TCDM_02308 (UDP-galactopyranose mutase), Trypanosoma cruzi

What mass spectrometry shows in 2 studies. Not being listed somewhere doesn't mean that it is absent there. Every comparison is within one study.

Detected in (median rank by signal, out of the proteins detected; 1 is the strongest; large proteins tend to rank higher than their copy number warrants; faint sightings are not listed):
• cultured cells  no. 1600 of 3400 (2 studies, 1400 to 1900)
• cultured cells (Trypanosoma cruzi with Rattus norvegicus)  no. 1800 of 3100 (1 study)

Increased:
• metacyclic trypomastigotes vs epimastigotes [Trypanosoma cruzi Sylvio X10 metacyclic trypomastigotes purified from culture vs Trypanosoma cruzi Sylvio X10 epimastigotes from axenic culture]: 1.3× (n=4)